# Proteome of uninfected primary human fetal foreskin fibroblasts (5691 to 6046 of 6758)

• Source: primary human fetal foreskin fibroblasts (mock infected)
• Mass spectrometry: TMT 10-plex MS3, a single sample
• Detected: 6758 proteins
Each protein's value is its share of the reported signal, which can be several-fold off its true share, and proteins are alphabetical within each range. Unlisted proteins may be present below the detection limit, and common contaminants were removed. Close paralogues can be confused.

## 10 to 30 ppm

| gene | protein name |
| --- | --- |
| ABHD2 | Monoacylglycerol lipase ABHD2 |
| ABT1 | Activator of basal transcription 1 |
| ACP6 | Lysophosphatidic acid phosphatase type 6 |
| ACSS1 | Acetyl-coenzyme A synthetase 2-like, mitochondrial |
| ADAM15 | Disintegrin and metalloproteinase domain-containing protein 15 |
| ADO | 2-aminoethanethiol dioxygenase |
| AEBP2 | Zinc finger protein AEBP2 |
| AFG1L | AFG1-like ATPase |
| ALKBH1 | Nucleic acid dioxygenase ALKBH1 |
| AMDHD2 | N-acetylglucosamine-6-phosphate deacetylase |
| ANAPC16 | Anaphase-promoting complex subunit 16 |
| ANGPTL2 | Angiopoietin-related protein 2 |
| AREL1 | Apoptosis-resistant E3 ubiquitin protein ligase 1 |
| ARID3A | AT-rich interactive domain-containing protein 3A |
| ARL15 | ADP-ribosylation factor-like protein 15 |
| ARSK | Arylsulfatase K |
| ATAD2B | ATPase family AAA domain-containing protein 2B |
| ATF1 | Cyclic AMP-dependent transcription factor ATF-1 |
| ATF7 | Cyclic AMP-dependent transcription factor ATF-7 |
| ATG101 | Autophagy-related protein 101 |
| ATG4B | Cysteine protease ATG4B |
| ATP9B | Probable phospholipid-transporting ATPase IIB |
| ATPAF2 | ATP synthase mitochondrial F1 complex assembly factor 2 |
| ATXN1 | Ataxin-1 |
| ATXN1L | Ataxin-1-like |
| AVL9 | Late secretory pathway protein AVL9 homolog |
| B4GALT7 | Beta-1,4-galactosyltransferase 7 |
| BACC1 | BPTF-associated chromatin complex component 1 |
| BAG1 | BAG family molecular chaperone regulator 1 |
| BAK1 | Bcl-2 homologous antagonist/killer |
| BANP | Protein BANP |
| BARD1 | BRCA1-associated RING domain protein 1 |
| BAZ2B | Bromodomain adjacent to zinc finger domain protein 2B |
| BBX | HMG box transcription factor BBX |
| BCKDK | Branched-chain alpha-ketoacid dehydrogenase kinase |
| BCOR | BCL-6 corepressor |
| BDH1 | D-beta-hydroxybutyrate dehydrogenase, mitochondrial |
| BIRC2 | Baculoviral IAP repeat-containing protein 2 |
| BLOC1S1 | Biogenesis of lysosome-related organelles complex 1 subunit 1 |
| BLOC1S5 | Biogenesis of lysosome-related organelles complex 1 subunit 5 |
| BMAL1 | Basic helix-loop-helix ARNT-like protein 1 |
| BNIP2 | BCL2/adenovirus E1B 19 kDa protein-interacting protein 2 |
| BORCS5 | BLOC-1-related complex subunit 5 |
| BORCS7 | BLOC-1-related complex subunit 7 |
| BRAP | BRCA1-associated protein |
| BRK1 | Protein BRICK1 |
| BRMS1L | Breast cancer metastasis-suppressor 1-like protein |
| C14orf119 | Uncharacterized protein C14orf119 |
| C2CD2L | Phospholipid transfer protein C2CD2L |
| C2orf69 | Mitochondrial protein C2orf69 |
| CAMK2G | Calcium/calmodulin-dependent protein kinase type II subunit gamma |
| CBX2 | Chromobox protein homolog 2 |
| CBX8 | Chromobox protein homolog 8 |
| CCDC127 | Coiled-coil domain-containing protein 127 |
| CCDC32 | Coiled-coil domain-containing protein 32 |
| CCDC43 | Coiled-coil domain-containing protein 43 |
| CCDC97 | Coiled-coil domain-containing protein 97 |
| CCNC | Cyclin-C |
| CD58 | Lymphocyte function-associated antigen 3 |
| CD81 | CD81 antigen |
| CDA | Cytidine deaminase |
| CDC25B | M-phase inducer phosphatase 2 |
| CDC37L1 | Hsp90 co-chaperone Cdc37-like 1 |
| CDCA8 | Borealin |
| CDK2AP2 | Cyclin-dependent kinase 2-associated protein 2 |
| CDKN1B | Cyclin-dependent kinase inhibitor 1B |
| CEP135 | Centrosomal protein of 135 kDa |
| CHFR | E3 ubiquitin-protein ligase CHFR |
| CHMP4C | Charged multivesicular body protein 4c |
| CHST3 | Carbohydrate sulfotransferase 3 |
| CHSY1 | Chondroitin sulfate synthase 1 |
| CIZ1 | Cip1-interacting zinc finger protein |
| CKAP2L | Cytoskeleton-associated protein 2-like |
| CLK1 | Dual specificity protein kinase CLK1 |
| CLSPN | Claspin |
| CMC1 | COX assembly mitochondrial protein homolog |
| CNNM4 | Metal transporter CNNM4 |
| CNOT6 | CCR4-NOT transcription complex subunit 6 |
| COL5A3 | Collagen alpha-3(V) chain |
| COX16 | Cytochrome c oxidase assembly protein COX16 homolog, mitochondrial |
| COX6A1 | Cytochrome c oxidase subunit 6A1, mitochondrial |
| CPNE7 | Copine-7 |
| CRLF1 | Cytokine receptor-like factor 1 |
| CSPP1 | Centrosome and spindle pole-associated protein 1 |
| CUSTOS | Protein CUSTOS |
| CXorf38 | Uncharacterized protein CXorf38 |
| CXXC1 | CXXC-type zinc finger protein 1 |
| CYBA | Cytochrome b-245 light chain |
| CYGB | Cytoglobin |
| CYP2S1 | Cytochrome P450 2S1 |
| DCAF11 | DDB1- and CUL4-associated factor 11 |
| DCBLD1 | Discoidin, CUB and LCCL domain-containing protein 1 |
| DDHD1 | Phospholipase DDHD1 |
| DDX19A | ATP-dependent RNA helicase DDX19A |
| DEGS1 | Sphingolipid delta(4)-desaturase DES1 |
| DGKZ | Diacylglycerol kinase zeta |
| DHX40 | Probable ATP-dependent RNA helicase DHX40 |
| DLGAP5 | Disks large-associated protein 5 |
| DMAC2 | Distal membrane-arm assembly complex protein 2 |
| DNAH11 | Dynein axonemal heavy chain 11 |
| DOHH | Deoxyhypusine hydroxylase |
| DPH2 | 2-(3-amino-3-carboxypropyl)histidine synthase subunit 2 |
| DPH5 | Diphthine methyl ester synthase |
| DTNBP1 | Dysbindin |
| DYRK1A | Dual specificity tyrosine-phosphorylation-regulated kinase 1A |
| ECSIT | Evolutionarily conserved signaling intermediate in Toll pathway, mitochondrial |
| EDEM1 | ER degradation-enhancing alpha-mannosidase-like protein 1 |
| EDEM2 | ER degradation-enhancing alpha-mannosidase-like protein 2 |
| EEPD1 | Endonuclease/exonuclease/phosphatase family domain-containing protein 1 |
| EFEMP2 | EGF-containing fibulin-like extracellular matrix protein 2 |
| EIF1AY | Eukaryotic translation initiation factor 1A, Y-chromosomal |
| EIF4EBP1 | Eukaryotic translation initiation factor 4E-binding protein 1 |
| ELF2 | ETS-related transcription factor Elf-2 |
| ELOVL4 | Very long chain fatty acid elongase 4 |
| ELP5 | Elongator complex protein 5 |
| EPB41L3 | Band 4.1-like protein 3 |
| EPHA4 | Ephrin type-A receptor 4 |
| EPHB3 | Ephrin type-B receptor 3 |
| F2R | Proteinase-activated receptor 1 |
| FAM107B | Protein FAM107B |
| FAM83H | Protein FAM83H |
| FANCD2 | Fanconi anemia group D2 protein |
| FASTKD1 | FAST kinase domain-containing protein 1, mitochondrial |
| FBXW11 | F-box/WD repeat-containing protein 11 |
| FLCN | Folliculin |
| FOXC1 | Forkhead box protein C1 |
| FSAF1 | 40S small subunit processome assembly factor 1 |
| FURIN | Furin |
| FZD1 | Frizzled-1 |
| GALC | Galactocerebrosidase |
| GAN | Gigaxonin |
| GAS6 | Growth arrest-specific protein 6 |
| GDPD1 | Lysophospholipase D GDPD1 |
| GGNBP2 | Gametogenetin-binding protein 2 |
| GID4 | Glucose-induced degradation protein 4 homolog |
| GINS2 | DNA replication complex GINS protein PSF2 |
| GNPTG | N-acetylglucosamine-1-phosphotransferase subunit gamma |
| GPATCH11 | G patch domain-containing protein 11 |
| GPR108 | Protein GPR108 |
| GRAMD4 | GRAM domain-containing protein 4 |
| GTF2H3 | General transcription factor IIH subunit 3 |
| HAX1 | HCLS1-associated protein X-1 |
| HCFC2 | Host cell factor 2 |
| HSF2 | Heat shock factor protein 2 |
| HSPBAP1 | HSPB1-associated protein 1 |
| HTRA2 | Serine protease HTRA2, mitochondrial |
| INO80B | INO80 complex subunit B |
| INPP5K | Inositol polyphosphate 5-phosphatase K |
| IQGAP3 | Ras GTPase-activating-like protein IQGAP3 |
| IRAK4 | Interleukin-1 receptor-associated kinase 4 |
| ISG20L2 | Interferon-stimulated 20 kDa exonuclease-like 2 |
| ISOC2 | Isochorismatase domain-containing protein 2 |
| ITPK1 | Inositol-tetrakisphosphate 1-kinase |
| JARID2 | Protein Jumonji |
| KCTD21 | BTB/POZ domain-containing protein KCTD21 |
| KDM1B | Lysine-specific histone demethylase 2 |
| KDM2B | Lysine-specific demethylase 2B |
| KIAA1191 | Putative monooxygenase p33MONOX |
| KIF13A | Kinesin-like protein KIF13A |
| KIF16B | Kinesin-like protein KIF16B |
| KIF18B | Kinesin-like protein KIF18B |
| KNL1 | Outer kinetochore KNL1 complex subunit KNL1 |
| KNSTRN | Small kinetochore-associated protein |
| LDB1 | LIM domain-binding protein 1 |
| LETMD1 | LETM1 domain-containing protein 1 |
| LOXL3 | Lysyl oxidase homolog 3 |
| LOXL4 | Lysyl oxidase homolog 4 |
| LPGAT1 | Acyl-CoA:lysophosphatidylglycerol acyltransferase 1 |
| LRRC42 | Leucine-rich repeat-containing protein 42 |
| LSM1 | U6 snRNA-associated Sm-like protein LSm1 |
| LYSMD2 | LysM and putative peptidoglycan-binding domain-containing protein 2 |
| LYSMD3 | LysM and putative peptidoglycan-binding domain-containing protein 3 |
| MADD | MAP kinase-activating death domain protein |
| MAP3K4 | Mitogen-activated protein kinase kinase kinase 4 |
| MCAT | Malonyl-CoA-acyl carrier protein transacylase, mitochondrial |
| MCC | Colorectal mutant cancer protein |
| MCTP2 | Multiple C2 and transmembrane domain-containing protein 2 |
| MED20 | Mediator of RNA polymerase II transcription subunit 20 |
| METAP1D | Methionine aminopeptidase 1D, mitochondrial |
| METTL17 | Ribosome assembly protein METTL17, mitochondrial |
| MLF2 | Myeloid leukemia factor 2 |
| MMGT1 | ER membrane protein complex subunit 5 |
| MPLKIP | M-phase-specific PLK1-interacting protein |
| MRGBP | MRG/MORF4L-binding protein |
| MRPS18B | Small ribosomal subunit protein mS40 |
| MTFMT | Methionyl-tRNA formyltransferase, mitochondrial |
| MTFR2 | Mitochondrial fission regulator 2 |
| MTSS2 | Protein MTSS 2 |
| MYL3 | Myosin light chain 3 |
| N4BP1 | NEDD4-binding protein 1 |
| NAGPA | N-acetylglucosamine-1-phosphodiester alpha-N-acetylglucosaminidase |
| NANP | N-acylneuraminate-9-phosphatase |
| NAPB | Beta-soluble NSF attachment protein |
| NBEA | Neurobeachin |
| NCAPH2 | Condensin-2 complex subunit H2 |
| NCOA4 | Nuclear receptor coactivator 4 |
| NCOA7 | Nuclear receptor coactivator 7 |
| NDC80 | Kinetochore protein NDC80 homolog |
| NDEL1 | Nuclear distribution protein nudE-like 1 |
| NDUFAF5 | Arginine-hydroxylase NDUFAF5, mitochondrial |
| NEK3 | Serine/threonine-protein kinase Nek3 |
| NEMP1 | Nuclear envelope integral membrane protein 1 |
| NKIRAS2 | NF-kappa-B inhibitor-interacting Ras-like protein 2 |
| NMRAL1 | NmrA-like family domain-containing protein 1 |
| NOL12 | Nucleolar protein 12 |
| NOL4 | Nucleolar protein 4 |
| NPAT | Protein NPAT |
| NR3C1 | Glucocorticoid receptor |
| NUDT4 | Diphosphoinositol polyphosphate phosphohydrolase 2 |
| NUFIP1 | FMR1-interacting protein NUFIP1 |
| OBI1 | ORC ubiquitin ligase 1 |
| OLFML2A | Olfactomedin-like protein 2A |
| OSBPL1A | Oxysterol-binding protein-related protein 1 |
| OTULIN | Ubiquitin thioesterase otulin |
| P4HA3 | Prolyl 4-hydroxylase subunit alpha-3 |
| PAGR1 | PAXIP1-associated glutamate-rich protein 1 |
| PANK1 | Pantothenate kinase 1 |
| PARP12 | Protein mono-ADP-ribosyltransferase PARP12 |
| PAXIP1 | PAX-interacting protein 1 |
| PAXX | Protein PAXX |
| PBX3 | Pre-B-cell leukemia transcription factor 3 |
| PCMTD1 | Protein-L-isoaspartate O-methyltransferase domain-containing protein 1 |
| PDXP | Chronophin |
| PEX5 | Peroxisomal targeting signal 1 receptor |
| PGAP6 | Post-GPI attachment to proteins factor 6 |
| PHF23 | PHD finger protein 23 |
| PINX1 | PIN2/TERF1-interacting telomerase inhibitor 1 |
| PIR | Pirin |
| PLEKHF2 | Pleckstrin homology domain-containing family F member 2 |
| PLSCR3 | Phospholipid scramblase 3 |
| PMAIP1 | Phorbol-12-myristate-13-acetate-induced protein 1 |
| PMF1 | Polyamine-modulated factor 1 |
| PODXL | Podocalyxin |
| POLD3 | DNA polymerase delta subunit 3 |
| POLG | DNA polymerase subunit gamma-1 |
| PPIP5K1 | Inositol hexakisphosphate and diphosphoinositol-pentakisphosphate kinase 1 |
| PPP1R2 | Protein phosphatase inhibitor 2 |
| PPP2R3C | Serine/threonine-protein phosphatase 2A regulatory subunit B'' subunit gamma |
| PROS1 | Vitamin K-dependent protein S |
| PTPN13 | Tyrosine-protein phosphatase non-receptor type 13 |
| PTPRS | Receptor-type tyrosine-protein phosphatase S |
| PTS | 6-pyruvoyl tetrahydrobiopterin synthase |
| PUS10 | tRNA pseudouridine synthase Pus10 |
| PUS7L | Pseudouridylate synthase PUS7L |
| PYROXD1 | Pyridine nucleotide-disulfide oxidoreductase domain-containing protein 1 |
| RAB24 | Ras-related protein Rab-24 |
| RAB5IF | GEL complex subunit OPTI |
| RALGAPA1 | Ral GTPase-activating protein subunit alpha-1 |
| RASSF3 | Ras association domain-containing protein 3 |
| RBMX2 | RNA-binding motif protein, X-linked 2 |
| RBMXL2 | RNA-binding motif protein, X-linked-like-2 |
| RFXANK | DNA-binding protein RFXANK |
| RGCC | Regulator of cell cycle RGCC |
| RMC1 | Regulator of MON1-CCZ1 complex |
| RMND5A | E3 ubiquitin-protein transferase RMND5A |
| RNASEH2C | Ribonuclease H2 subunit C |
| RNF185 | E3 ubiquitin-protein ligase RNF185 |
| RNF7 | RING-box protein 2 |
| ROMO1 | Reactive oxygen species modulator 1 |
| RPAIN | RPA-interacting protein |
| RPS19BP1 | Active regulator of SIRT1 |
| RRAGC | Ras-related GTP-binding protein C |
| RSL24D1 | Probable ribosome biogenesis protein RLP24 |
| RUSC2 | AP-4 complex accessory subunit RUSC2 |
| RXRA | Retinoic acid receptor RXR-alpha |
| SC5D | Lathosterol oxidase |
| SCAI | Protein SCAI |
| SCARF2 | Scavenger receptor class F member 2 |
| SDC1 | Syndecan-1 |
| SDHAF2 | Succinate dehydrogenase assembly factor 2, mitochondrial |
| SETD1A | Histone-lysine N-methyltransferase SETD1A |
| SETMAR | Histone-lysine N-methyltransferase SETMAR |
| SIPA1 | Signal-induced proliferation-associated protein 1 |
| SIRT6 | NAD-dependent protein deacylase sirtuin-6 |
| SKIL | Ski-like protein |
| SLC15A4 | Solute carrier family 15 member 4 |
| SLC17A5 | Sialin |
| SLC25A16 | Solute carrier family 25 member 16 |
| SLC25A29 | Mitochondrial basic amino acids transporter |
| SLC27A3 | Long-chain fatty acid transport protein 3 |
| SLC2A13 | Proton myo-inositol cotransporter |
| SLC2A14 | Solute carrier family 2, facilitated glucose transporter member 14 |
| SLC35E1 | Solute carrier family 35 member E1 |
| SLC39A6 | Zinc transporter ZIP6 |
| SMG5 | Nonsense-mediated mRNA decay factor SMG5 |
| SMG7 | Nonsense-mediated mRNA decay factor SMG7 |
| SPAG5 | Sperm-associated antigen 5 |
| SPAST | Spastin |
| SPCS1 | Signal peptidase complex subunit 1 |
| SREBF2 | Sterol regulatory element-binding protein 2 |
| STARD10 | START domain-containing protein 10 |
| STX16 | Syntaxin-16 |
| STX6 | Syntaxin-6 |
| TAB2 | TGF-beta-activated kinase 1 and MAP3K7-binding protein 2 |
| TADA1 | Transcriptional adapter 1 |
| TADA2A | Transcriptional adapter 2-alpha |
| TAF10 | Transcription initiation factor TFIID subunit 10 |
| TAF5 | Transcription initiation factor TFIID subunit 5 |
| TAF6L | TAF6-like RNA polymerase II p300/CBP-associated factor-associated factor 65 kDa subunit 6L |
| TANGO6 | Transport and Golgi organization protein 6 homolog |
| TDP2 | Tyrosyl-DNA phosphodiesterase 2 |
| TEFM | Transcription elongation factor, mitochondrial |
| TFCP2 | Alpha-globin transcription factor CP2 |
| TGFB2 | Transforming growth factor beta-2 proprotein |
| TGFBR3 | Transforming growth factor beta receptor type 3 |
| TGIF1 | Homeobox protein TGIF1 |
| TGS1 | Trimethylguanosine synthase |
| THEM4 | Acyl-coenzyme A thioesterase THEM4 |
| THTPA | Thiamine-triphosphatase |
| TINF2 | TERF1-interacting nuclear factor 2 |
| TLK2 | Serine/threonine-protein kinase tousled-like 2 |
| TM7SF2 | Delta(14)-sterol reductase TM7SF2 |
| TMED1 | Transmembrane emp24 domain-containing protein 1 |
| TMED8 | Protein TMED8 |
| TMEM167B | Protein kish-B |
| TMEM223 | Transmembrane protein 223 |
| TMEM33 | Transmembrane protein 33 |
| TMEM39A | Transmembrane protein 39A |
| TMEM59 | Transmembrane protein 59 |
| TMEM63B | Mechanosensitive cation channel TMEM63B |
| TMEM9B | Transmembrane protein 9B |
| TOP3A | DNA topoisomerase 3-alpha |
| TRAPPC14 | Trafficking protein particle complex subunit 14 |
| TRIM47 | E3 ubiquitin-protein ligase TRIM47 |
| TRMT2B | tRNA (uracil-5-)-methyltransferase homolog B |
| TSEN15 | tRNA-splicing endonuclease subunit Sen15 |
| TSPAN6 | Tetraspanin-6 |
| TTC39B | Tetratricopeptide repeat protein 39B |
| TUBA1C | Tubulin alpha-1C chain |
| TXN2 | Thioredoxin, mitochondrial |
| TXNL4B | Thioredoxin-like protein 4B |
| UBE2C | Ubiquitin-conjugating enzyme E2 C |
| UNC13A | Protein unc-13 homolog A |
| UPRT | Uracil phosphoribosyltransferase homolog |
| URB2 | Unhealthy ribosome biogenesis protein 2 homolog |
| USP12 | Ubiquitin carboxyl-terminal hydrolase 12 |
| USP20 | Ubiquitin carboxyl-terminal hydrolase 20 |
| USP25 | Ubiquitin carboxyl-terminal hydrolase 25 |
| VAMP5 | Vesicle-associated membrane protein 5 |
| VPS72 | Vacuolar protein sorting-associated protein 72 homolog |
| WDR13 | WD repeat-containing protein 13 |
| YIPF4 | Protein YIPF4 |
| YTHDF1 | YTH domain-containing family protein 1 |
| ZBTB21 | Zinc finger and BTB domain-containing protein 21 |
| ZBTB24 | Zinc finger and BTB domain-containing protein 24 |
| ZBTB7A | Zinc finger and BTB domain-containing protein 7A |
| ZBTB7B | Zinc finger and BTB domain-containing protein 7B |
| ZC3H8 | Zinc finger CCCH domain-containing protein 8 |
| ZDHHC20 | Palmitoyltransferase ZDHHC20 |
| ZFYVE19 | Abscission/NoCut checkpoint regulator |
| ZNF639 | Zinc finger protein 639 |
| ZNRD2 | Protein ZNRD2 |

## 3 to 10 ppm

| gene name | description |
| --- | --- |
| ATRIP | ATR-interacting protein |
| C15orf39 | Uncharacterized protein C15orf39 |
| MTARC2 | Mitochondrial amidoxime reducing component 2 |
| SDHAF3 | Succinate dehydrogenase assembly factor 3, mitochondrial |